== Macaca mulatta UBA6 – Ubiquitin-like modifier-activating enzyme 6 ==

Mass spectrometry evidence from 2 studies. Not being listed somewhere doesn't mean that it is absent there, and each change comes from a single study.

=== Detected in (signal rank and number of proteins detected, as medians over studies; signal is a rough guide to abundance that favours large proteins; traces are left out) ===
• pituitary gland	no. 1300 of 7200 (1 study)
• seminal plasma	no. 690 of 1600 (1 study)
• spleen	no. 1500 of 6400 (1 study)
• skeletal muscle	no. 1000 of 2000 (1 study)
• thymus	no. 2000 of 6800 (1 study)
• hippocampus	no. 1900 of 5800 (1 study)
• adrenal gland	no. 2100 of 7100 (1 study)
• hypothalamus	no. 2000 of 6100 (1 study)
• fallopian tube	no. 2100 of 6400 (1 study)
• aortic arch	no. 1900 of 4800 (1 study)
• stomach	no. 2200 of 6600 (1 study)
• thyroid gland	no. 2000 of 5000 (1 study)
• lung	no. 2300 of 6200 (1 study)
• pancreas	no. 2200 of 5300 (1 study)
• carotid artery	no. 2000 of 4500 (1 study)
• kidney	no. 2400 of 5900 (1 study)
• supramarginal gyrus	no. 2500 of 6200 (1 study)
• ileocecum	no. 2300 of 5300 (1 study)
• cecum	no. 2600 of 6500 (1 study)
• uterus	no. 2400 of 4800 (1 study)
• duodenum	no. 2800 of 5900 (1 study)
• skin of back	no. 2700 of 5300 (1 study)
• femoral vein	no. 2100 of 3300 (1 study)
• ovary	no. 2500 of 4400 (1 study)
• femoral artery	no. 2300 of 3500 (1 study)
• superior temporal gyrus	no. 3100 of 6000 (1 study)
• liver	no. 2900 of 4900 (1 study)
• frontal pole	no. 3300 of 6000 (1 study)